# ECM33 Cell wall protein ECM33, Saccharomyces cerevisiae

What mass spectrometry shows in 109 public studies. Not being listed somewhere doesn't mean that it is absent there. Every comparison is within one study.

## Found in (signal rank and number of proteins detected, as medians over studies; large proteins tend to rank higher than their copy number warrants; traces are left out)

colonies — #220 of 2500 (1 study)
cultured cells — #350 of 2800 (93 studies, middle half 240 to 550)
meiotic cells — #550 of 2600 (1 study)

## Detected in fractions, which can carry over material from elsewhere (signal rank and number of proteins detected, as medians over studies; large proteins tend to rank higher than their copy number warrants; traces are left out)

cultured cells, vacuoles — #44 of 2000 (2 studies, 40 to 47)
cultured cells, carbonate-washed membranes — #74 of 2900 (1 study)
cultured cells, vacuolar membrane — #76 of 2600 (1 study)
cultured cells, insoluble fraction — #110 of 3000 (2 studies, 100 to 120)
cultured cells, 6,000 g pellet — #150 of 4000 (1 study)
cultured cells, 12,000 g pellet — #150 of 3600 (1 study)
cultured cells, 1,000 g pellet — #220 of 3900 (1 study)
cultured cells, 24,000 g pellet — #230 of 3400 (1 study)
cultured cells, nucleus — #220 of 3300 (1 study)
cultured cells, 3,000 g pellet — #250 of 3900 (1 study)
cultured cells, crude membranes — #240 of 3500 (1 study)
cultured cells, ER membranes, Rtn1 immunoisolation — #210 of 1600 (1 study)
cultured cells, ER membranes, Elo3 immunoisolation — #340 of 2100 (1 study)
cultured cells, pellet fraction (high molecular weight complexes) — #220 of 830 (1 study)
cultured cells, cytosol — #510 of 2600 (1 study)
cultured cells, soluble fraction — #520 of 2700 (2 studies, 400 to 650)
cultured cells, mitochondria — #660 of 2900 (4 studies, 120 to 730)
cultured cells, 78,000 g pellet — #740 of 2800 (1 study)

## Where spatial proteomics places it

plasma membrane — yeast cells

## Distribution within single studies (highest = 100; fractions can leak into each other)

fractions of cultured cells: carbonate-washed membranes 100, ER membranes, Rtn1 immunoisolation 99, crude membranes 46, whole 31
fractions of cultured cells: 100 kDa filter retentate 100, 50 kDa filter retentate 51, 30 kDa filter retentate 3
fractions of cultured cells: 6,000 g pellet 100, 12,000 g pellet 88, 1,000 g pellet 80, 3,000 g pellet 79, down to 78,000 g pellet 8

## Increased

nitrogen limitation (C/N 30) vs carbon limitation, in Saccharomyces cerevisiae chemostat cultures at dilution rate 0.2 per hour: 4.9x (n=2)
nitrogen limitation (C/N 50) vs carbon limitation, in Saccharomyces cerevisiae chemostat cultures at dilution rate 0.2 per hour: 8.5x (n=2)
nitrogen limitation (C/N 115) vs carbon limitation, in Saccharomyces cerevisiae chemostat cultures at dilution rate 0.2 per hour: 6.2x (n=2)
PMR1 deletion vs wild type, in Saccharomyces cerevisiae cells grown on synthetic minimal glucose medium for 24 h: 1.5x (n=3)
nocodazole mitotic arrest (90 min) vs early S-phase (30 min) after release from G1, in W303 Saccharomyces cerevisiae cells synchronized in G1 with alpha factor and released: 1.4x (n=3)
prior heat shock vs no heat shock, 1 h glucose starvation, in haploid Saccharomyces cerevisiae cells grown in SCD medium: 1.5x (n=4)

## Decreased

42 °C for 30 min then recovery at 25 °C vs 25 °C, in soluble fraction of Saccharomyces cerevisiae cultures: 1.7x (n=3)
Zeocin vs untreated, in wild-type cells, in chromatin fraction of alpha-factor G1-arrested Saccharomyces cerevisiae cells: 1.5x (n=3)
10 mM 3-AT (15 min) vs untreated, monosome fraction, in sucrose gradient fractions of formaldehyde-crosslinked cytoplasmic extracts from Saccharomyces cerevisiae BY4741 cells: 3.9x (n=4)
37 °C vs 23 °C in wild type, in mitochondria isolated from Saccharomyces cerevisiae YPH499 cells: 1.6x (n=4)

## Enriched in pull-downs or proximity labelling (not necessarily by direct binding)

eGFP-Atg8 pull-down (wild-type Ede1) vs untagged control, in anti-GFP pull-downs from rapamycin-treated Saccharomyces cerevisiae cells: 5.8x (n=4)
eGFP-Atg8 pull-down vs untagged control, in anti-GFP pull-downs from rapamycin-treated Saccharomyces cerevisiae cells: 3.1x (n=4)
Stm1 pull-down vs GFP control pull-down, in anti-c-Myc pull-downs from Saccharomyces cerevisiae cells treated with cycloheximide: quantified only in Stm1 full-length (n=3)

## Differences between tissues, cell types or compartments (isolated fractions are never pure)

pellet vs supernatant fraction, unstressed, in high-speed sedimentation fractions of cross-linked lysate of Saccharomyces cerevisiae cells expressing Myc-tagged Tpk3: 6.7x higher (n=3)
Elo3-isolated ER membranes vs whole cell lysate, in Saccharomyces cerevisiae cells expressing Elo3 bait grown in SCD complete medium: 5.8x higher (n=3)
Rtn1-isolated ER membranes vs whole cell lysate, in Saccharomyces cerevisiae cells expressing Rtn1 bait grown in SCD complete medium: 6x higher (n=3)